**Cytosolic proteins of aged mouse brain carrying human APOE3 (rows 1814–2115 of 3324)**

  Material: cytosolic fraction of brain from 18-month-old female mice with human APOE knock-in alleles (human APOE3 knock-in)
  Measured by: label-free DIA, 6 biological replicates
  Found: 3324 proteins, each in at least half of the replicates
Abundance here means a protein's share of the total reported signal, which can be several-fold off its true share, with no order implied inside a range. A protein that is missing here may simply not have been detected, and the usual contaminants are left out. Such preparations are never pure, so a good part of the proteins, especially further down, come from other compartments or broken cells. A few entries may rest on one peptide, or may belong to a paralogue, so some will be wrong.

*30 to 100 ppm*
Acetoacetyl-CoA synthetase (Aacs): known location: cytoplasm and cytosol; Alanyl-tRNA editing protein Aarsd1 (Aarsd1): known location: cytoplasm; ATP-binding cassette sub-family F member 1 (Abcf1): known location: cytoplasm and nucleus; Phosphatidylserine lipase ABHD16A (Abhd16a): known location: membrane; BRISC complex subunit Abraxas 2 (Abraxas2): known location: cytoplasm and nucleus; Golgi resident protein GCP60 (Acbd3): known location: Golgi and mitochondrion; Peroxisomal acyl-coenzyme A oxidase 1 (Acox1): known location: peroxisome; Malonate--CoA ligase ACSF3, mitochondrial (Acsf3): known location: mitochondrion; Alpha-actinin-3 (Actn3); Disintegrin and metalloproteinase domain-containing protein 22 (Adam22): known location: cell membrane and cell projection; Adenylate cyclase type 5 (Adcy5): known location: cell membrane and cell projection; 1-acyl-sn-glycerol-3-phosphate acyltransferase gamma (Agpat3): known location: endoplasmic reticulum and nucleus; Aminoacyl tRNA synthase complex-interacting multifunctional protein 2 (Aimp2): known location: cytoplasm and cytosol; A-kinase anchor protein 12 (Akap12): known location: cytoplasm and cytoskeleton; RAC-alpha serine/threonine-protein kinase (Akt1): known location: cytoplasm and nucleus; RAC-gamma serine/threonine-protein kinase (Akt3): known location: nucleus and cytoplasm; Retinal dehydrogenase 2 (Aldh1a2): known location: cytoplasm; Aldehyde dehydrogenase family 3 member A2 (Aldh3a2): known location: membrane and microsome membrane; Alpha-1,3/1,6-mannosyltransferase ALG2 (Alg2): known location: endoplasmic reticulum; Ankyrin-1 (Ank1): known location: cytoplasm and cytoskeleton; Acidic leucine-rich nuclear phosphoprotein 32 family member B (Anp32b): known location: nucleus.
Annexin A7 (Anxa7); AP-3 complex subunit mu-1 (Ap3m1): known location: Golgi and cytoplasmic vesicle membrane; Amyloid beta precursor protein binding family B member 1 (Apbb1): known location: cell membrane and cytoplasm; Adipocyte plasma membrane-associated protein (Apmap): known location: membrane; ADP-ribosylation factor 4 (Arf4): known location: Golgi and membrane; Brefeldin A-inhibited guanine nucleotide-exchange protein 3 (Arfgef3): known location: cytoplasmic vesicle and secretory vesicle; E3 ubiquitin-protein ligase ARIH1 (Arih1): known location: cytoplasm and nucleus; ADP-ribosylation factor-like protein 2 (Arl2): known location: mitochondrion and cytoplasm; PRA1 family protein 3 (Arl6ip5): known location: endoplasmic reticulum and cell membrane; Armadillo repeat-containing protein 6 (Armc6); Arsenite methyltransferase (As3mt): known location: cytoplasm and cytosol; Tether containing UBX domain for GLUT4 (Aspscr1): known location: endomembrane system and endoplasmic reticulum; Sarcoplasmic/endoplasmic reticulum calcium ATPase 1 (Atp2a1): known location: endoplasmic reticulum and sarcoplasmic reticulum membrane; V-type proton ATPase subunit G 2 (Atp6v1g2): known location: melanosome and cytoplasmic vesicle; Ataxin-2-like protein (Atxn2l): known location: membrane and cytoplasm; Breast carcinoma-amplified sequence 1 homolog (Bcas1): known location: cytoplasm; BMP-2-inducible protein kinase (Bmp2k): known location: nucleus; Serine/threonine-protein kinase BRSK2 (Brsk2): known location: cytoplasm and cytoskeleton; Basigin (Bsg): known location: cell membrane and photoreceptor inner segment; Mitotic checkpoint protein BUB3 (Bub3): known location: nucleus and chromosome; Phospholipid transfer protein C2CD2L (C2cd2l): known location: endoplasmic reticulum and cell membrane.
Carbonic anhydrase 1 (Ca1): known location: cytoplasm; Calumenin (Calu): known location: endoplasmic reticulum and Golgi; Calcium/calmodulin-dependent protein kinase kinase 1 (Camkk1): known location: cytoplasm and nucleus; Calmodulin-regulated spectrin-associated protein 2 (Camsap2): known location: cytoplasm and cytoskeleton; Histone-arginine methyltransferase CARM1 (Carm1): known location: nucleus and cytoplasm; Peripheral plasma membrane protein CASK (Cask): known location: nucleus and cytoplasm; Catalase (Cat): known location: peroxisome; Cystathionine beta-synthase (Cbs): known location: cytoplasm and nucleus; Girdin (Ccdc88a): known location: cell membrane and cytoplasm; Serine/threonine-protein kinase MRCK beta (Cdc42bpb): known location: cytoplasm and cell membrane; Cyclin-dependent kinase 14 (Cdk14): known location: cell membrane and cytoplasm; Cilia- and flagella-associated protein 36 (Cfap36): known location: nucleus and cytoplasm; Choline/ethanolamine kinase (Chkb); Charged multivesicular body protein 4b (Chmp4b): known location: cytoplasm and cytosol; Anamorsin (Ciapin1): known location: cytoplasm and nucleus; CDGSH iron-sulfur domain-containing protein 2 (Cisd2): known location: endoplasmic reticulum and mitochondrion; Clusterin (Clu): known location: secreted and nucleus; Clustered mitochondria protein homolog (Cluh): known location: cytoplasm and cytoplasmic granule; Citramalyl-CoA lyase, mitochondrial (Clybl): known location: mitochondrion; Calponin-3 (Cnn3); CCR4-NOT transcription complex subunit 1 (Cnot1): known location: cytoplasm and p-body.
Coatomer subunit epsilon (Cope): known location: cytoplasm and Golgi; Ubiquinone biosynthesis protein COQ9, mitochondrial (Coq9): known location: mitochondrion; Carbamoyl-phosphate synthase [ammonia], mitochondrial (Cps1): known location: mitochondrion and nucleus; Carnitine O-acetyltransferase (Crat): known location: endoplasmic reticulum and peroxisome; Catenin delta-2 (Ctnnd2): known location: nucleus and cell junction; CTP synthase 1 (Ctps1): known location: cytoplasm and cytosol; Lysosomal protective protein (Ctsa): known location: lysosome; Cullin-4A (Cul4a); Dolichyl-diphosphooligosaccharide--protein glycosyltransferase subunit DAD1 (Dad1): known location: endoplasmic reticulum; DAZ-associated protein 1 (Dazap1): known location: cytoplasm and nucleus; DDB1- and CUL4-associated factor 7 (Dcaf7): known location: cytoplasm and nucleus; DCN1-like protein 1 (Dcun1d1): known location: nucleus and cytoplasm; Protein DDI1 homolog 2 (Ddi2): known location: cytoplasm and cytosol; ATP-dependent RNA helicase DDX39A (Ddx39a): known location: nucleus and cytoplasm; Probable ATP-dependent RNA helicase DDX49 (Ddx49): known location: nucleus and nucleolus; Diacylglycerol kinase gamma (Dgkg): known location: membrane and cytoplasm; DnaJ homolog subfamily A member 1 (Dnaja1): known location: membrane and cytoplasm; DnaJ homolog subfamily B member 11 (Dnajb11): known location: endoplasmic reticulum; DnaJ homolog subfamily C member 8 (Dnajc8): known location: nucleus; Dipeptidyl peptidase 2 (Dpp7): known location: lysosome and cytoplasmic vesicle; Developmentally-regulated GTP-binding protein 1 (Drg1): known location: nucleus and cytoplasm.
Dystonin (Dst): known location: cytoplasm and cytoskeleton; Dystrobrevin alpha (Dtna): known location: cytoplasm and synapse; Enoyl-CoA delta isomerase 2 (Eci2): known location: mitochondrion and peroxisome; Elongation factor-like GTPase 1 (Efl1); Eukaryotic translation initiation factor 1b (Eif1b); Translation initiation factor eIF2B subunit delta (Eif2b4): known location: cytoplasm and cytosol; Eukaryotic translation initiation factor 6 (Eif6): known location: cytoplasm and nucleus; Engulfment and cell motility protein 1 (Elmo1): known location: cytoplasm and cell membrane; Elongator complex protein 3 (Elp3): known location: cytoplasm and nucleus; Epiplakin (Eppk1): known location: cytoplasm and cytoskeleton; Endoplasmic reticulum-Golgi intermediate compartment protein 1 (Ergic1): known location: endoplasmic reticulum and Golgi; Endoplasmic reticulum resident protein 44 (Erp44): known location: endoplasmic reticulum; Ethanolamine-phosphate phospho-lyase (Etnppl): known location: mitochondrion; Exocyst complex component 8 (Exoc8): known location: cytoplasm and perinuclear region; Constitutive coactivator of PPAR-gamma-like protein 1 (FAM120A): known location: cytoplasm and cell membrane; Ferrochelatase, mitochondrial (Fech): known location: mitochondrion; Mitochondrial fission 1 protein (Fis1): known location: mitochondrion and peroxisome; Alpha-ketoglutarate-dependent dioxygenase FTO (Fto): known location: nucleus and cytoplasm; Fucose mutarotase (Fuom); Ras GTPase-activating protein-binding protein 1 (G3bp1): known location: cytoplasm and cytosol; UDP-glucose 4-epimerase (Gale).
Stalled ribosome sensor GCN1 (Gcn1): known location: cytoplasm; Glial fibrillary acidic protein (Gfap): known location: cytoplasm; Somatotropin (Gh1): known location: secreted; Gap junction alpha-1 protein (Gja1): known location: cell membrane and cell junction; Glycerol kinase (Gk): known location: mitochondrion and nucleus; Glutaminase liver isoform, mitochondrial (Gls2): known location: mitochondrion; GDP-mannose 4,6 dehydratase (Gmds); Guanine nucleotide-binding protein subunit alpha-13 (Gna13): known location: membrane and melanosome; Guanine nucleotide-binding protein G(I)/G(S)/G(O) subunit gamma-3 (Gng3): known location: cell membrane; Glycerol-3-phosphate dehydrogenase, mitochondrial (Gpd2): known location: mitochondrion; Metabotropic glycine receptor (Gpr158): known location: cell membrane and postsynaptic cell membrane; Glutamate receptor 1 (Gria1): known location: cell membrane and endoplasmic reticulum; Glutathione S-transferase kappa 1 (Gstk1): known location: mitochondrion; GTP-binding protein 1 (Gtpbp1): known location: cytoplasm; Intracellular hyaluronan-binding protein 4 (Habp4): known location: nucleus and cytoplasm; Host cell factor 1 (Hcfc1): known location: nucleus and cytoplasm; Histone deacetylase 2 (Hdac2): known location: nucleus and cytoplasm; Protein deacetylase HDAC6 (Hdac6): known location: cytoplasm and cytoskeleton; E3 ubiquitin-protein ligase HECTD3 (Hectd3): known location: cytoplasm and perinuclear region; Hexokinase HKDC1 (Hkdc1): known location: cytoplasm and mitochondrion; High mobility group protein B3 (Hmgb3): known location: nucleus and chromosome.
Histamine N-methyltransferase (Hnmt): known location: cytoplasm; Heterogeneous nuclear ribonucleoproteins C1/C2 (Hnrnpc): known location: nucleus; Heterogeneous nuclear ribonucleoprotein D-like (Hnrnpdl): known location: nucleus and cytoplasm; Heterogeneous nuclear ribonucleoprotein H (Hnrnph1): known location: nucleus and nucleoplasm; Homer protein homolog 1 (Homer1): known location: cytoplasm and postsynaptic density; Hemopexin (Hpx): known location: secreted; Isoleucine--tRNA ligase, mitochondrial (Iars2): known location: mitochondrion; Interleukin enhancer-binding factor 3 (Ilf3): known location: nucleus and nucleolus; Inverted formin-2 (Inf2): known location: cytoplasm and perinuclear region; Interactor protein for cytohesin exchange factors 1 (Ipcef1): known location: cytoplasm and cell membrane; Importin-9 (Ipo9): known location: cytoplasm and nucleus; Inter-alpha-trypsin inhibitor heavy chain H3 (Itih3): known location: secreted; Inositol-tetrakisphosphate 1-kinase (Itpk1); Intersectin-1 (Itsn1): known location: endomembrane system and synapse; Intersectin-2 (Itsn2): known location: cytoplasm; Katanin p60 ATPase-containing subunit A-like 1 (Katnal1): known location: cytoplasm and cytoskeleton; ATP-sensitive inward rectifier potassium channel 10 (Kcnj10): known location: membrane and basolateral cell membrane; Kinesin-like protein KIF3B (Kif3b): known location: cytoplasm and cytoskeleton; KIF-binding protein (Kifbp): known location: cytoplasm and cytoskeleton; Kynurenine--oxoglutarate transaminase 1 (Kyat1): known location: cytoplasm and cytosol; Ragulator complex protein LAMTOR5 (Lamtor5): known location: lysosome and cytoplasm.
La-related protein 1 (Larp1): known location: cytoplasm and cytoplasmic granule; Endoplasmic reticulum junction formation protein lunapark (Lnpk): known location: endoplasmic reticulum; Alpha-2-macroglobulin receptor-associated protein (Lrpap1): known location: rough endoplasmic reticulum lumen and endoplasmic reticulum; Leucine-rich repeat-containing protein 57 (Lrrc57): known location: membrane; Lysosomal-trafficking regulator (Lyst): known location: cytoplasm; Protein LZIC (Lzic); ADP-ribose glycohydrolase MACROD2 (Macrod2): known location: nucleus; Dual specificity mitogen-activated protein kinase kinase 2 (Map2k2): known location: cytoplasm and membrane; Ensconsin (Map7): known location: cytoplasm and perinuclear region; C-Jun-amino-terminal kinase-interacting protein 3 (Mapk8ip3): known location: cytoplasm and Golgi; MAP kinase-activated protein kinase 5 (Mapkapk5): known location: cytoplasm and nucleus; Serine/threonine-protein kinase MARK2 (Mark2): known location: cell membrane and lateral cell membrane; Matrin-3 (Matr3): known location: nucleus; Methylcrotonoyl-CoA carboxylase beta chain, mitochondrial (Mccc2): known location: mitochondrion; Malectin (Mlec): known location: endoplasmic reticulum; MOB kinase activator 2 (Mob2): known location: nucleus and cytoplasm; RNA-binding protein Musashi homolog 2 (Msi2): known location: cytoplasm; Protein LYRIC (Mtdh): known location: endoplasmic reticulum and nucleus; Phosphatidylinositol-3-phosphate phosphatase MTMR1 (Mtmr1): known location: cell membrane and cytoplasm; Serine/threonine-protein kinase mTOR (Mtor): known location: lysosome and endoplasmic reticulum; Diphosphomevalonate decarboxylase (Mvd): known location: cytoplasm.
N-alpha-acetyltransferase 15, NatA auxiliary subunit (Naa15): known location: cytoplasm and nucleus; SH2/SH3 adapter protein Nck1 (Nck1): known location: cytoplasm and endoplasmic reticulum; Neuronal calcium sensor 1 (Ncs1): known location: Golgi and postsynaptic density; NADH dehydrogenase [ubiquinone] 1 alpha subcomplex subunit 8 (Ndufa8): known location: mitochondrion; NADH dehydrogenase [ubiquinone] iron-sulfur protein 8, mitochondrial (Ndufs8): known location: mitochondrion; E3 ubiquitin-protein ligase NEDD4 (Nedd4): known location: cytoplasm and nucleus; NHL repeat-containing protein 2 (Nhlrc2): known location: cytoplasm and cytosol; Nuclear protein localization protein 4 homolog (Nploc4): known location: cytoplasm and cytosol; Cytosolic purine 5'-nucleotidase (Nt5c2): known location: cytoplasm and cytosol; Diphosphoinositol polyphosphate phosphohydrolase 3-alpha (Nudt10): known location: cytoplasm; ADP-ribose pyrophosphatase, mitochondrial (Nudt9): known location: mitochondrion; Inositol polyphosphate 5-phosphatase OCRL (Ocrl): known location: cytoplasmic vesicle and phagosome membrane; Oxysterol-binding protein 1 (Osbp): known location: cytoplasm and cytosol; Oxysterol-binding protein-related protein 6 (Osbpl6): known location: nucleus and cytoplasm; Protein OSCP1 (Oscp1): known location: basal cell membrane; Peptidyl-glycine alpha-amidating monooxygenase (Pam): known location: cytoplasmic vesicle and secretory vesicle membrane; Prenylcysteine oxidase 1-like (Pcyox1l): known location: secreted; 2',5'-phosphodiesterase 12 (Pde12): known location: mitochondrion; [Pyruvate dehydrogenase (acetyl-transferring)] kinase isozyme 3, mitochondrial (Pdk3): known location: mitochondrion; PDZ and LIM domain protein 1 (Pdlim1): known location: cytoplasm and cytoskeleton; Peflin (Pef1): known location: cytoplasm and endoplasmic reticulum.
6-phosphofructo-2-kinase/fructose-2,6-bisphosphatase 2 (Pfkfb2); Membrane-associated progesterone receptor component 2 (Pgrmc2): known location: membrane and nucleus; Prohibitin-2 (Phb2): known location: mitochondrion and cytoplasm; Phosphorylase b kinase regulatory subunit beta (Phkb): known location: cell membrane; Phosphatidylinositol 4-kinase alpha (Pi4ka): known location: cytoplasm and cell membrane; Phosphoinositide 3-kinase regulatory subunit 4 (Pik3r4): known location: late endosome and cytoplasmic vesicle; Cytoplasmic phosphatidylinositol transfer protein 1 (Pitpnc1): known location: cytoplasm and nucleus; Inactive phospholipase C-like protein 1 (Plcl1): known location: cytoplasm; Pleckstrin homology domain-containing family O member 2 (Plekho2); Peptidyl-prolyl cis-trans isomerase-like 1 (Ppil1): known location: nucleus; Protein phosphatase 1G (Ppm1g): known location: nucleus and membrane; Serine/threonine-protein phosphatase 2A 56 kDa regulatory subunit alpha isoform (Ppp2r5a): known location: cytoplasm and nucleus; Serine/threonine-protein phosphatase 6 regulatory subunit 2 (Ppp6r2): known location: cytoplasm; Protein prune homolog 2 (Prune2): known location: cytoplasm; Proteasome activator complex subunit 2 (Psme2); KH domain-containing RNA-binding protein QKI (Qki): known location: cytoplasm and nucleus; Rab11 family-interacting protein 5 (Rab11fip5): known location: cytoplasm and recycling endosome membrane; Ras-related protein Rab-23 (Rab23): known location: cell membrane and cytoplasm; Rab3 GTPase-activating protein catalytic subunit (Rab3gap1): known location: cytoplasm and endoplasmic reticulum; Ras-related protein Rab-8B (Rab8b): known location: cell membrane and cytoplasmic vesicle; Rab9 effector protein with kelch motifs (Rabepk): known location: cytoplasm and endosome membrane.
Rab GTPase-activating protein 1 (Rabgap1): known location: cytoplasm and cytosol; UV excision repair protein RAD23 homolog A (Rad23a): known location: nucleus; Histone-binding protein RBBP4 (Rbbp4): known location: nucleus and chromosome; RNA-binding protein 12 (Rbm12): known location: nucleus; RNA-binding protein 14 (Rbm14): known location: nucleus and nucleolus; RNA-binding protein 3 (Rbm3): known location: nucleus and cytoplasm; RNA binding motif protein, X-linked-like-1 (Rbmxl1): known location: nucleus; Calcipressin-1 (Rcan1); Radixin (Rdx): known location: cell membrane and cytoplasm; RalBP1-associated Eps domain-containing protein 2 (Reps2): known location: cytoplasm; Rho-related GTP-binding protein RhoB (Rhob): known location: late endosome membrane and cell membrane; Regulating synaptic membrane exocytosis protein 3 (Rims3): known location: synapse; Small ribosomal subunit protein eS12 (Rps12): known location: nucleus and nucleolus; Small ribosomal subunit protein eS27 (Rps27): known location: cytoplasm and nucleus; Small ribosomal subunit protein uS7 (Rps5): known location: cytoplasm and nucleus; Ribosomal protein S6 kinase alpha-1 (Rps6ka1): known location: nucleus and cytoplasm; Ribosomal protein S6 kinase alpha-5 (Rps6ka5): known location: nucleus; Ras-related GTP-binding protein C (Rragc): known location: cytoplasm and nucleus; Ras suppressor protein 1 (Rsu1); RNA 3'-terminal phosphate cyclase (RtcA): known location: nucleus and nucleoplasm; RWD domain-containing protein 1 (Rwdd1).
Protein S100-A13 (S100a13): known location: cytoplasm and secreted; Small COPII coat GTPase SAR1B (Sar1b): known location: endoplasmic reticulum and Golgi; Spliceosome associated factor 3, U4/U6 recycling protein (Sart3): known location: nucleus and nucleoplasm; Secretogranin-3 (Scg3): known location: cytoplasmic vesicle and secretory vesicle; Secernin-2 (Scrn2); SCY1-like protein 2 (Scyl2): known location: cytoplasmic vesicle and clathrin-coated vesicle; Protein SEC13 homolog (Sec13): known location: cytoplasmic vesicle and copii-coated vesicle membrane; Protein adenylyltransferase SelO, mitochondrial (Selenoo): known location: mitochondrion; SERPINE1 mRNA-binding protein 1 (Serbp1): known location: cytoplasm and nucleus; Serpin H1 (Serpinh1): known location: endoplasmic reticulum; Seizure 6-like protein 2 (Sez6l2): known location: cell membrane and endoplasmic reticulum; Splicing factor 3B subunit 4 (Sf3b4): known location: nucleus; Sideroflexin-3 (Sfxn3): known location: mitochondrion; SH2B adapter protein 1 (Sh2b1): known location: cytoplasm and membrane; Shiftless antiviral inhibitor of ribosomal frameshifting protein homolog (Shfl): known location: cytoplasm and nucleus; Solute carrier family 12 member 2 (Slc12a2): known location: basolateral cell membrane; Long-chain fatty acid transport protein 4 (Slc27a4): known location: endoplasmic reticulum; Vesicular inhibitory amino acid transporter (Slc32a1): known location: cytoplasmic vesicle membrane and presynapse; Sodium-coupled neutral amino acid transporter 3 (Slc38a3): known location: cell membrane and basolateral cell membrane; Synaptosomal-associated protein 29 (Snap29): known location: cytoplasm and Golgi; Small nuclear ribonucleoprotein-associated protein B (Snrpb): known location: cytoplasm and cytosol.
Small nuclear ribonucleoprotein G (Snrpg): known location: cytoplasm and cytosol; Sorting nexin-17 (Snx17): known location: cytoplasm and early endosome; Spectrin beta chain, erythrocytic (Sptb): known location: cytoplasm and cytoskeleton; SLIT-ROBO Rho GTPase-activating protein 2 (Srgap2): known location: cell membrane and cell projection; SLIT-ROBO Rho GTPase-activating protein 3 (Srgap3); Signal transducer and activator of transcription 1 (Stat1): known location: cytoplasm and nucleus; Serine/threonine-protein kinase 38-like (Stk38l): known location: cytoplasm and cytoskeleton; Striatin-interacting protein 1 (Strip1): known location: cytoplasm; Striatin-4 (Strn4): known location: cytoplasm and membrane; Syntaxin-binding protein 5 (Stxbp5): known location: cytoplasm and cell membrane; Sulfite oxidase, mitochondrial (Suox): known location: mitochondrion; Nesprin-1 (Syne1): known location: nucleus and cytoplasm; Ras/Rap GTPase-activating protein SynGAP (Syngap1): known location: membrane and synapse; Synaptopodin (Synpo): known location: cytoplasm and cytoskeleton; Translational activator of cytochrome c oxidase 1 (Taco1): known location: mitochondrion; TBC1 domain family member 9B (Tbc1d9b): known location: membrane; Tubulin-specific chaperone C (Tbcc): known location: cytoplasm; Rho guanine nucleotide exchange factor TIAM2 (Tiam2): known location: cytoplasm and cell projection; Transmembrane emp24 domain-containing protein 10 (Tmed10): known location: endoplasmic reticulum and Golgi; Nucleoprotein TPR (Tpr): known location: nucleus and nuclear pore complex; Tumor susceptibility gene 101 protein (Tsg101): known location: cytoplasm and early endosome membrane.
Translin-associated protein X (Tsnax): known location: cytoplasm and perinuclear region; Tetratricopeptide repeat protein 39C (Ttc39c); Tubulin gamma-1 chain (Tubg1): known location: cytoplasm and cytoskeleton; Gamma-tubulin complex component 2 (Tubgcp2): known location: cytoplasm and cytoskeleton; Thioredoxin reductase 2, mitochondrial (Txnrd2): known location: mitochondrion; Splicing factor U2AF 65 kDa subunit (U2af2): known location: nucleus; Ubiquitin-associated protein 2-like (Ubap2l): known location: nucleus and chromosome; Ubiquitin-conjugating enzyme E2 H (Ube2h); Ubiquitin-protein ligase E3A (Ube3a): known location: cytoplasm and nucleus; Ubiquitin-protein ligase E3C (Ube3c); Ubiquitin-like domain-containing CTD phosphatase 1 (Ublcp1): known location: nucleus; Uridine 5'-monophosphate synthase (Umps); Ubiquitin carboxyl-terminal hydrolase 10 (Usp10): known location: cytoplasm and nucleus; Ubiquitin carboxyl-terminal hydrolase 8 (Usp8): known location: cytoplasm and nucleus; Protein VAC14 homolog (Vac14): known location: endosome membrane and microsome membrane; Prefoldin subunit 3 (Vbp1): known location: cytoplasm and nucleus; Deubiquitinating protein VCPIP1 (Vcpip1): known location: nucleus and cytoplasm; Intermembrane lipid transfer protein VPS13A (Vps13a): known location: mitochondrion and endoplasmic reticulum; Intermembrane lipid transfer protein VPS13C (Vps13c): known location: mitochondrion and lipid droplet; Vacuolar protein sorting-associated protein 16 homolog (Vps16): known location: late endosome membrane and lysosome; Syndetin (Vps50): known location: recycling endosome and membrane.
WASH complex subunit 4 (Washc4): known location: early endosome; WASH complex subunit 5 (Washc5): known location: cytoplasm and cytosol; WD repeat and FYVE domain-containing protein 3 (Wdfy3): known location: nucleus and cytoplasm; WD repeat-containing protein 48 (Wdr48): known location: nucleus and cytoplasm; Y-box-binding protein 1 (Ybx1): known location: cytoplasm and nucleus; YTH domain-containing family protein 3 (Ythdf3): known location: cytoplasm and cytosol; BUB3-interacting and GLEBS motif-containing protein ZNF207 (Znf207): known location: nucleus and chromosome; Zinc finger ZZ-type and EF-hand domain-containing protein 1 (Zzef1).